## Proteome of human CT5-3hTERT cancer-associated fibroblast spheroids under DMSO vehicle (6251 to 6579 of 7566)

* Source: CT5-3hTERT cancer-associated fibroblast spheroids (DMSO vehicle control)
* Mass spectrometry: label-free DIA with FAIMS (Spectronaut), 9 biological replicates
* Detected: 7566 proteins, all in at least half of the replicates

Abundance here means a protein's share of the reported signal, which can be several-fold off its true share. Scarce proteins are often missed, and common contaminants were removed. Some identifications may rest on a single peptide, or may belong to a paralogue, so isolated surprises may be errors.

6251. PECR Peroxisomal trans-2-enoyl-CoA reductase | 3.4 ppm
6252. ACBD6 Acyl-CoA-binding domain-containing protein 6 | 3.4 ppm
6253. ADAM15 Disintegrin and metalloproteinase domain-containing protein 15 | 3.4 ppm
6254. TNFAIP6 Tumor necrosis factor-inducible gene 6 protein | 3.4 ppm
6255. RNF149 E3 ubiquitin-protein ligase RNF149 | 3.4 ppm
6256. TSC22D1 TSC22 domain family protein 1 | 3.4 ppm
6257. CRADD Death domain-containing protein CRADD | 3.4 ppm
6258. WDR83 WD repeat domain-containing protein 83 | 3.4 ppm
6259. POMT1 Protein O-mannosyl-transferase 1 | 3.4 ppm
6260. MTMR14 Phosphatidylinositol-3,5-bisphosphate 3-phosphatase MTMR14 | 3.4 ppm
6261. PINX1 PIN2/TERF1-interacting telomerase inhibitor 1 | 3.4 ppm
6262. SHPK Sedoheptulokinase | 3.4 ppm
6263. PAPOLG Poly(A) polymerase gamma | 3.4 ppm
6264. SARAF Store-operated calcium entry-associated regulatory factor | 3.4 ppm
6265. DFFB DNA fragmentation factor subunit beta | 3.4 ppm
6266. GSTM5 Glutathione S-transferase Mu 5 | 3.4 ppm
6267. SRR Serine racemase | 3.4 ppm
6268. CARMIL2 Capping protein, Arp2/3 and myosin-I linker protein 2 | 3.4 ppm
6269. ITM2C Integral membrane protein 2C | 3.4 ppm
6270. ZNF428 Zinc finger protein 428 | 3.4 ppm
6271. HPS3 BLOC-2 complex member HPS3 | 3.4 ppm
6272. GAS6 Growth arrest-specific protein 6 | 3.4 ppm
6273. MFSD11 UNC93-like protein MFSD11 | 3.4 ppm
6274. APH1A Gamma-secretase subunit APH-1A | 3.4 ppm
6275. SEMA3C Semaphorin-3C | 3.4 ppm
6276. NABP2 SOSS complex subunit B1 | 3.3 ppm
6277. COL28A1 Collagen alpha-1(XXVIII) chain | 3.3 ppm
6278. ZBTB8OS Protein archease | 3.3 ppm
6279. EGR1 Early growth response protein 1 | 3.3 ppm
6280. NEK1 Serine/threonine-protein kinase Nek1 | 3.3 ppm
6281. ZFAND5 AN1-type zinc finger protein 5 | 3.3 ppm
6282. TBC1D12 TBC1 domain family member 12 | 3.3 ppm
6283. SEMA3B Semaphorin-3B | 3.3 ppm
6284. CHRM3 Muscarinic acetylcholine receptor M3 | 3.3 ppm
6285. MED19 Mediator of RNA polymerase II transcription subunit 19 | 3.3 ppm
6286. CCNC Cyclin-C | 3.3 ppm
6287. CD274 Programmed cell death 1 ligand 1 | 3.3 ppm
6288. SETDB1 Histone-lysine N-methyltransferase SETDB1 | 3.3 ppm
6289. TASOR2 Protein TASOR 2 | 3.3 ppm
6290. LMO4 LIM domain transcription factor LMO4 | 3.3 ppm
6291. APOBEC3G DNA dC->dU-editing enzyme APOBEC-3G | 3.3 ppm
6292. MAN1C1 Mannosyl-oligosaccharide 1,2-alpha-mannosidase IC | 3.3 ppm
6293. ZFY/ZFX Zinc finger Y-chromosomal protein | 3.3 ppm
6294. USP13 Ubiquitin carboxyl-terminal hydrolase 13 | 3.3 ppm
6295. NFRKB Nuclear factor related to kappa-B-binding protein | 3.3 ppm
6296. ALAS1 5-aminolevulinate synthase, non-specific, mitochondrial | 3.3 ppm
6297. CUL9 Cullin-9 | 3.3 ppm
6298. TRIP13 Pachytene checkpoint protein 2 homolog | 3.3 ppm
6299. SYT11 Synaptotagmin-11 | 3.3 ppm
6300. ANKRD29 Ankyrin repeat domain-containing protein 29 | 3.2 ppm
6301. YRDC Threonylcarbamoyl-AMP synthase | 3.2 ppm
6302. LRRC8D Volume-regulated anion channel subunit LRRC8D | 3.2 ppm
6303. CDR2L Cerebellar degeneration-related protein 2-like | 3.2 ppm
6304. DTNBP1 Dysbindin | 3.2 ppm
6305. LMF1 Lipase maturation factor 1 | 3.2 ppm
6306. CTTNBP2 Cortactin-binding protein 2 | 3.2 ppm
6307. CCN2 CCN family member 2 | 3.2 ppm
6308. IFT25 Intraflagellar transport protein 25 homolog | 3.2 ppm
6309. TXN2 Thioredoxin, mitochondrial | 3.2 ppm
6310. TMEM87B Transmembrane protein 87B | 3.2 ppm
6311. MED27 Mediator of RNA polymerase II transcription subunit 27 | 3.2 ppm
6312. PI4K2B Phosphatidylinositol 4-kinase type 2-beta | 3.2 ppm
6313. KIF23 Kinesin-like protein KIF23 | 3.2 ppm
6314. RBMS3 RNA-binding motif, single-stranded-interacting protein 3 | 3.2 ppm
6315. YEATS2 YEATS domain-containing protein 2 | 3.2 ppm
6316. DNTTIP1 Deoxynucleotidyltransferase terminal-interacting protein 1 | 3.2 ppm
6317. SIRT5 NAD-dependent protein deacylase sirtuin-5, mitochondrial | 3.2 ppm
6318. GMIP GEM-interacting protein | 3.2 ppm
6319. ESS2 Splicing factor ESS-2 homolog | 3.2 ppm
6320. TRIM37 E3 ubiquitin-protein ligase TRIM37 | 3.2 ppm
6321. TADA3 Transcriptional adapter 3 | 3.2 ppm
6322. R3HCC1L Coiled-coil domain-containing protein R3HCC1L | 3.2 ppm
6323. NDST2 Bifunctional heparan sulfate N-deacetylase/N-sulfotransferase 2 | 3.2 ppm
6324. ZKSCAN1 Zinc finger protein with KRAB and SCAN domains 1 | 3.2 ppm
6325. PPIL2 RING-type E3 ubiquitin-protein ligase PPIL2 | 3.2 ppm
6326. TSPAN13/TSPAN31 Tetraspanin-13 | 3.2 ppm
6327. TNK2 Activated CDC42 kinase 1 | 3.2 ppm
6328. DENND6A Protein DENND6A | 3.2 ppm
6329. PEMT Phosphatidylethanolamine N-methyltransferase | 3.2 ppm
6330. PLXND1 Plexin-D1 | 3.2 ppm
6331. PUSL1 tRNA pseudouridine synthase-like 1 | 3.2 ppm
6332. SALL1 Sal-like protein 1 | 3.1 ppm
6333. PDK1 [Pyruvate dehydrogenase (acetyl-transferring)] kinase isozyme 1, mitochondrial | 3.1 ppm
6334. NECTIN3 Nectin-3 | 3.1 ppm
6335. CEP97 Centrosomal protein of 97 kDa | 3.1 ppm
6336. TTC9 Tetratricopeptide repeat protein 9A | 3.1 ppm
6337. PRPF18 Pre-mRNA-splicing factor 18 | 3.1 ppm
6338. TBC1D22B TBC1 domain family member 22B | 3.1 ppm
6339. DIS3L DIS3-like exonuclease 1 | 3.1 ppm
6340. TYMP Thymidine phosphorylase | 3.1 ppm
6341. ADAT3 Probable inactive tRNA-specific adenosine deaminase-like protein 3 | 3.1 ppm
6342. FMNL2 Formin-like protein 2 | 3.1 ppm
6343. NOL8 Nucleolar protein 8 | 3.1 ppm
6344. CSF1 Macrophage colony-stimulating factor 1 | 3.1 ppm
6345. TAF2 Transcription initiation factor TFIID subunit 2 | 3.1 ppm
6346. SMCR8 Guanine nucleotide exchange protein SMCR8 | 3.1 ppm
6347. PRR16 Protein Largen | 3.1 ppm
6348. CHD9 Chromodomain-helicase-DNA-binding protein 9 | 3.1 ppm
6349. ANKS1A Ankyrin repeat and SAM domain-containing protein 1A | 3.1 ppm
6350. RP9 Retinitis pigmentosa 9 protein | 3.1 ppm
6351. TRIR Telomerase RNA component interacting RNase | 3.1 ppm
6352. SH3BGRL2 SH3 domain-binding glutamic acid-rich-like protein 2 | 3.1 ppm
6353. TARBP2 RISC-loading complex subunit TARBP2 | 3.1 ppm
6354. FBLN2 Fibulin-2 | 3.1 ppm
6355. ZFYVE21 Zinc finger FYVE domain-containing protein 21 | 3.1 ppm
6356. CFAP410 Cilia- and flagella-associated protein 410 | 3.1 ppm
6357. PHACTR4 Phosphatase and actin regulator 4 | 3.1 ppm
6358. PLEKHM1 Pleckstrin homology domain-containing family M member 1 | 3.1 ppm
6359. SECTM1 Secreted and transmembrane protein 1 | 3.1 ppm
6360. ZBTB40 Zinc finger and BTB domain-containing protein 40 | 3.1 ppm
6361. SSBP3 Single-stranded DNA-binding protein 3 | 3.1 ppm
6362. BDKRB1 B1 bradykinin receptor | 3.1 ppm
6363. HSD3B7 3 beta-hydroxysteroid dehydrogenase type 7 | 3.1 ppm
6364. ZFC3H1 Zinc finger C3H1 domain-containing protein | 3.1 ppm
6365. FURIN Furin | 3.1 ppm
6366. RGPD5 RANBP2-like and GRIP domain-containing protein 5/6 | 3.1 ppm
6367. HDAC8 Histone deacetylase 8 | 3.1 ppm
6368. KIAA0513 Uncharacterized protein KIAA0513 | 3.1 ppm
6369. TMEM94 Transmembrane protein 94 | 3.1 ppm
6370. SYAP1 Synapse-associated protein 1 | 3 ppm
6371. DPH7 Diphthine methyltransferase | 3 ppm
6372. ARMCX2 Armadillo repeat-containing X-linked protein 2 | 3 ppm
6373. GOLM1 Golgi membrane protein 1 | 3 ppm
6374. RFTN2 Raftlin-2 | 3 ppm
6375. NCOA2 Nuclear receptor coactivator 2 | 3 ppm
6376. MTRF1L Peptide chain release factor 1-like, mitochondrial | 3 ppm
6377. TRAF1 TNF receptor-associated factor 1 | 3 ppm
6378. FTSJ1 tRNA (cytidine(32)/guanosine(34)-2'-O)-methyltransferase | 3 ppm
6379. MBTPS2 Membrane-bound transcription factor site-2 protease | 3 ppm
6380. FBXO45 F-box/SPRY domain-containing protein 1 | 3 ppm
6381. BACH1 Transcription regulator protein BACH1 | 3 ppm
6382. ENPP4 Bis(5'-adenosyl)-triphosphatase ENPP4 | 3 ppm
6383. MTHFD2L Bifunctional methylenetetrahydrofolate dehydrogenase/cyclohydrolase 2, mitochondrial | 3 ppm
6384. PAQR7 Membrane progestin receptor alpha | 3 ppm
6385. FBXL6 F-box/LRR-repeat protein 6 | 3 ppm
6386. Mgu Uroporphyrinogen-III synthase | 3 ppm
6387. NDOR1 NADPH-dependent diflavin oxidoreductase 1 | 3 ppm
6388. CYFIP2 Cytoplasmic FMR1-interacting protein 2 | 3 ppm
6389. SHARPIN Sharpin | 3 ppm
6390. EHMT2 Histone-lysine N-methyltransferase EHMT2 | 3 ppm
6391. NR1H2 Oxysterols receptor LXR-beta | 3 ppm
6392. SSX1 Protein SSX1 | 3 ppm
6393. IQGAP2 Ras GTPase-activating-like protein IQGAP2 | 3 ppm
6394. HMGN2 Non-histone chromosomal protein HMG-17 | 3 ppm
6395. CCNL1 Cyclin-L1 | 3 ppm
6396. RASSF1 Ras association domain-containing protein 1 | 3 ppm
6397. IQGAP3 Ras GTPase-activating-like protein IQGAP3 | 3 ppm
6398. UGCG Ceramide glucosyltransferase | 3 ppm
6399. ZYG11B Protein zyg-11 homolog B | 3 ppm
6400. PLEKHG2 Pleckstrin homology domain-containing family G member 2 | 3 ppm
6401. PCDH18 Protocadherin-18 | 3 ppm
6402. SREBF2 Sterol regulatory element-binding protein 2 | 3 ppm
6403. DNAJC6 Auxilin | 3 ppm
6404. PIGX GPI alpha-1,4-mannosyltransferase I, stabilizing subunit | 2.9 ppm
6405. ZNF436 Zinc finger protein 436 | 2.9 ppm
6406. NDFIP2 NEDD4 family-interacting protein 2 | 2.9 ppm
6407. PMS1 PMS1 protein homolog 1 | 2.9 ppm
6408. TFPT TCF3 fusion partner | 2.9 ppm
6409. NUPR1 Nuclear protein 1 | 2.9 ppm
6410. PPP1R3D Protein phosphatase 1 regulatory subunit 3D | 2.9 ppm
6411. COMMD5 COMM domain-containing protein 5 | 2.9 ppm
6412. UBE2F NEDD8-conjugating enzyme UBE2F | 2.9 ppm
6413. CES2 Cocaine esterase | 2.9 ppm
6414. TAF5 Transcription initiation factor TFIID subunit 5 | 2.9 ppm
6415. TARS3 Threonine--tRNA ligase 2, cytoplasmic | 2.9 ppm
6416. UHRF1 E3 ubiquitin-protein ligase UHRF1 | 2.9 ppm
6417. TMEM19 Transmembrane protein 19 | 2.9 ppm
6418. BRMS1 Breast cancer metastasis-suppressor 1 | 2.9 ppm
6419. CDK6 Cyclin-dependent kinase 6 | 2.9 ppm
6420. MTFR1 Mitochondrial fission regulator 1 | 2.9 ppm
6421. SESTD1 SEC14 domain and spectrin repeat-containing protein 1 | 2.9 ppm
6422. RSPRY1 RING finger and SPRY domain-containing protein 1 | 2.9 ppm
6423. WASF3 Actin-binding protein WASF3 | 2.9 ppm
6424. GBA2 Non-lysosomal glucosylceramidase | 2.9 ppm
6425. SLC27A3 Long-chain fatty acid transport protein 3 | 2.9 ppm
6426. MIB2 E3 ubiquitin-protein ligase MIB2 | 2.9 ppm
6427. ADCY6 Adenylate cyclase type 6 | 2.9 ppm
6428. BOK Bcl-2-related ovarian killer protein | 2.9 ppm
6429. GLMP Glycosylated lysosomal membrane protein | 2.9 ppm
6430. COX18 Cytochrome c oxidase assembly protein COX18, mitochondrial | 2.9 ppm
6431. CABIN1 Calcineurin-binding protein cabin-1 | 2.9 ppm
6432. SSBP2 Single-stranded DNA-binding protein 2 | 2.9 ppm
6433. NDUFA1 NADH dehydrogenase [ubiquinone] 1 alpha subcomplex subunit 1 | 2.9 ppm
6434. POM121 Nuclear envelope pore membrane protein POM 121 | 2.9 ppm
6435. ALKBH6 Probable RNA/DNA demethylase ALKBH6 | 2.9 ppm
6436. FUT8 Alpha-(1,6)-fucosyltransferase | 2.9 ppm
6437. NCAM1 Neural cell adhesion molecule 1 | 2.9 ppm
6438. ALKBH8 tRNA (carboxymethyluridine(34)-5-O)-methyltransferase ALKBH8 | 2.9 ppm
6439. DEPDC5 GATOR1 complex protein DEPDC5 | 2.9 ppm
6440. IBTK Inhibitor of Bruton tyrosine kinase | 2.9 ppm
6441. AKAP1 A-kinase anchor protein 1, mitochondrial | 2.9 ppm
6442. COL5A1 Collagen alpha-1(V) chain | 2.9 ppm
6443. EXD2 Exonuclease 3'-5' domain-containing protein 2 | 2.9 ppm
6444. JAK2 Tyrosine-protein kinase JAK2 | 2.9 ppm
6445. FAM169A Soluble lamin-associated protein of 75 kDa | 2.9 ppm
6446. SLC5A6 Sodium-dependent multivitamin transporter | 2.9 ppm
6447. CFH Complement factor H | 2.9 ppm
6448. PLXNA2/PLXNA4 Plexin-A2 | 2.9 ppm
6449. DNAJC21 DnaJ homolog subfamily C member 21 | 2.9 ppm
6450. ANGEL1 Protein angel homolog 1 | 2.9 ppm
6451. ASAP2 Arf-GAP with SH3 domain, ANK repeat and PH domain-containing protein 2 | 2.9 ppm
6452. RBPMS2 RNA-binding protein with multiple splicing 2 | 2.8 ppm
6453. DNMT3A DNA (cytosine-5)-methyltransferase 3A | 2.8 ppm
6454. CXCL3 C-X-C motif chemokine 3 | 2.8 ppm
6455. RYBP RING1 and YY1-binding protein | 2.8 ppm
6456. SMAD9 Mothers against decapentaplegic homolog 9 | 2.8 ppm
6457. KLHL36 Kelch-like protein 36 | 2.8 ppm
6458. SURF2 Surfeit locus protein 2 | 2.8 ppm
6459. ARRB2 Beta-arrestin-2 | 2.8 ppm
6460. ZBTB1 Zinc finger and BTB domain-containing protein 1 | 2.8 ppm
6461. HSPB6 Heat shock protein beta-6 | 2.8 ppm
6462. GMEB1 Glucocorticoid modulatory element-binding protein 1 | 2.8 ppm
6463. GMPR GMP reductase 1 | 2.8 ppm
6464. CPEB4 Cytoplasmic polyadenylation element-binding protein 4 | 2.8 ppm
6465. BLOC1S6 Biogenesis of lysosome-related organelles complex 1 subunit 6 | 2.8 ppm
6466. ZBTB38 Zinc finger and BTB domain-containing protein 38 | 2.8 ppm
6467. MEST Mesoderm-specific transcript homolog protein | 2.8 ppm
6468. MARCHF6 E3 ubiquitin-protein ligase MARCHF6 | 2.8 ppm
6469. ZC3HAV1L Zinc finger CCCH-type antiviral protein 1-like | 2.8 ppm
6470. MGAT4B Alpha-1,3-mannosyl-glycoprotein 4-beta-N-acetylglucosaminyltransferase B | 2.8 ppm
6471. SLC9A9 Sodium/hydrogen exchanger 9 | 2.8 ppm
6472. AHDC1 Transcription factor Gibbin | 2.8 ppm
6473. JMJD1C Probable JmjC domain-containing histone demethylation protein 2C | 2.8 ppm
6474. LDAF1 Lipid droplet assembly factor 1 | 2.8 ppm
6475. MED25 Mediator of RNA polymerase II transcription subunit 25 | 2.8 ppm
6476. GPR155 Lysosomal cholesterol signaling protein | 2.8 ppm
6477. TYSND1 Peroxisomal leader peptide-processing protease | 2.8 ppm
6478. PPP1R14A Protein phosphatase 1 regulatory subunit 14A | 2.8 ppm
6479. FBXL7 F-box/LRR-repeat protein 7 | 2.8 ppm
6480. KBTBD6 Kelch repeat and BTB domain-containing protein 6 | 2.8 ppm
6481. ABL2 Tyrosine-protein kinase ABL2 | 2.8 ppm
6482. ENTPD5 Nucleoside diphosphate phosphatase ENTPD5 | 2.8 ppm
6483. CYRIA CYFIP-related Rac1 interactor A | 2.8 ppm
6484. MDK Midkine | 2.8 ppm
6485. SENP7 Sentrin-specific protease 7 | 2.8 ppm
6486. DOCK4 Dedicator of cytokinesis protein 4 | 2.8 ppm
6487. GRAMD4 GRAM domain-containing protein 4 | 2.8 ppm
6488. PXMP2 Peroxisomal membrane protein 2 | 2.8 ppm
6489. TNFRSF10B Tumor necrosis factor receptor superfamily member 10B | 2.8 ppm
6490. TMEM9 Proton-transporting V-type ATPase complex assembly regulator TMEM9 | 2.8 ppm
6491. HACD1 Very-long-chain (3R)-3-hydroxyacyl-CoA dehydratase 1 | 2.8 ppm
6492. MAGED4 Melanoma-associated antigen D4 | 2.8 ppm
6493. MPDZ Multiple PDZ domain protein | 2.8 ppm
6494. RAB11FIP2 Rab11 family-interacting protein 2 | 2.8 ppm
6495. UTP23 rRNA-processing protein UTP23 homolog | 2.8 ppm
6496. LPGAT1 Acyl-CoA:lysophosphatidylglycerol acyltransferase 1 | 2.8 ppm
6497. BEND7 BEN domain-containing protein 7 | 2.8 ppm
6498. FNBP1L Formin-binding protein 1-like | 2.8 ppm
6499. SLC22A4 Solute carrier family 22 member 4 | 2.8 ppm
6500. UBXN8 UBX domain-containing protein 8 | 2.8 ppm
6501. NDUFAF6 NADH dehydrogenase (ubiquinone) complex I, assembly factor 6 | 2.8 ppm
6502. FAM83G Protein FAM83G | 2.8 ppm
6503. FBXO28 F-box only protein 28 | 2.8 ppm
6504. ELOVL4 Very long chain fatty acid elongase 4 | 2.8 ppm
6505. SMPD2 Sphingomyelin phosphodiesterase 2 | 2.8 ppm
6506. NOL4/NOL4L Nucleolar protein 4 | 2.8 ppm
6507. FAM131B Protein FAM131B | 2.8 ppm
6508. SETD2 Histone-lysine N-methyltransferase SETD2 | 2.8 ppm
6509. PAG1 Phosphoprotein associated with glycosphingolipid-enriched microdomains 1 | 2.8 ppm
6510. LYST Lysosomal-trafficking regulator | 2.8 ppm
6511. PHLPP1 PH domain leucine-rich repeat-containing protein phosphatase 1 | 2.7 ppm
6512. NUDCD2 NudC domain-containing protein 2 | 2.7 ppm
6513. PRMT9 Protein arginine N-methyltransferase 9 | 2.7 ppm
6514. FERRY3 Ferry endosomal RAB5 effector complex subunit 3 | 2.7 ppm
6515. MIEN1 Migration and invasion enhancer 1 | 2.7 ppm
6516. SPAG1 Sperm-associated antigen 1 | 2.7 ppm
6517. PRUNE1 Exopolyphosphatase PRUNE1 | 2.7 ppm
6518. MTCL1 Microtubule cross-linking factor 1 | 2.7 ppm
6519. PYROXD1 Pyridine nucleotide-disulfide oxidoreductase domain-containing protein 1 | 2.7 ppm
6520. ZNF536 Zinc finger protein 536 | 2.7 ppm
6521. GLTP Glycolipid transfer protein | 2.7 ppm
6522. CXCL5/CXCL6 C-X-C motif chemokine 5 | 2.7 ppm
6523. CIAO2A Cytosolic iron-sulfur assembly component 2A | 2.7 ppm
6524. KMT2D Histone-lysine N-methyltransferase 2D | 2.7 ppm
6525. TSHZ3 Teashirt homolog 3 | 2.7 ppm
6526. MPP2 MAGUK p55 subfamily member 2 | 2.7 ppm
6527. MAP2K5 Dual specificity mitogen-activated protein kinase kinase 5 | 2.7 ppm
6528. DNAJB9 DnaJ homolog subfamily B member 9 | 2.7 ppm
6529. PLEKHF1 Pleckstrin homology domain-containing family F member 1 | 2.7 ppm
6530. ST3GAL5 Lactosylceramide alpha-2,3-sialyltransferase | 2.7 ppm
6531. UQCRH Cytochrome b-c1 complex subunit 6, mitochondrial | 2.7 ppm
6532. WDR19 WD repeat-containing protein 19 | 2.7 ppm
6533. KMT2C Histone-lysine N-methyltransferase 2C | 2.7 ppm
6534. CDC20 Cell division cycle protein 20 homolog | 2.7 ppm
6535. PRR12 Proline-rich protein 12 | 2.7 ppm
6536. METTL17 Ribosome assembly protein METTL17, mitochondrial | 2.7 ppm
6537. TGIF1/TGIF2 Homeobox protein TGIF1 | 2.7 ppm
6538. FAIM Fas apoptotic inhibitory molecule 1 | 2.7 ppm
6539. KDM4C Lysine-specific demethylase 4C | 2.7 ppm
6540. ZBTB7A Zinc finger and BTB domain-containing protein 7A | 2.7 ppm
6541. TMEM237 Transmembrane protein 237 | 2.7 ppm
6542. CARD16 Caspase recruitment domain-containing protein 16 | 2.7 ppm
6543. BRF1 Transcription factor IIIB 90 kDa subunit | 2.7 ppm
6544. PXMP4 Peroxisomal membrane protein 4 | 2.7 ppm
6545. SEMA4B Semaphorin-4B | 2.7 ppm
6546. GTPBP2 GTP-binding protein 2 | 2.7 ppm
6547. ITPK1 Inositol-tetrakisphosphate 1-kinase | 2.7 ppm
6548. H2AX Histone H2AX | 2.7 ppm
6549. AMOTL2 Angiomotin-like protein 2 | 2.7 ppm
6550. AZI2 5-azacytidine-induced protein 2 | 2.7 ppm
6551. SORT1 Sortilin | 2.7 ppm
6552. CSGALNACT1 Chondroitin sulfate N-acetylgalactosaminyltransferase 1 | 2.7 ppm
6553. ADPRH ADP-ribosylhydrolase ARH1 | 2.6 ppm
6554. CLN6 Ceroid-lipofuscinosis neuronal protein 6 | 2.6 ppm
6555. ZNF592 Zinc finger protein 592 | 2.6 ppm
6556. FBLIM1 Filamin-binding LIM protein 1 | 2.6 ppm
6557. FBXO9 F-box only protein 9 | 2.6 ppm
6558. VHL von Hippel-Lindau disease tumor suppressor | 2.6 ppm
6559. DTNA Dystrobrevin alpha | 2.6 ppm
6560. MOCS2 Molybdopterin synthase catalytic subunit | 2.6 ppm
6561. URI1 Unconventional prefoldin RPB5 interactor 1 | 2.6 ppm
6562. MOB3A MOB kinase activator 3A | 2.6 ppm
6563. VMA21 Vacuolar ATPase assembly integral membrane protein VMA21 | 2.6 ppm
6564. EFNB1 Ephrin-B1 | 2.6 ppm
6565. PTPRJ Receptor-type tyrosine-protein phosphatase eta | 2.6 ppm
6566. FYN Tyrosine-protein kinase Fyn | 2.6 ppm
6567. CCM2 Cerebral cavernous malformations 2 protein | 2.6 ppm
6568. MBOAT1 Membrane-bound glycerophospholipid O-acyltransferase 1 | 2.6 ppm
6569. RSL24D1 Probable ribosome biogenesis protein RLP24 | 2.6 ppm
6570. CXCL12 Stromal cell-derived factor 1 | 2.6 ppm
6571. SLC43A3 Equilibrative nucleobase transporter 1 | 2.6 ppm
6572. TDP1 Tyrosyl-DNA phosphodiesterase 1 | 2.6 ppm
6573. COL5A2 Collagen alpha-2(V) chain | 2.6 ppm
6574. ARL10 ADP-ribosylation factor-like protein 10 | 2.6 ppm
6575. TRIQK Triple QxxK/R motif-containing protein | 2.6 ppm
6576. TPD52L1 Tumor protein D53 | 2.6 ppm
6577. ZNF503 Zinc finger protein 503 | 2.6 ppm
6578. PNKD Probable thioesterase PNKD | 2.6 ppm
6579. ZMAT3 Zinc finger matrin-type protein 3 | 2.6 ppm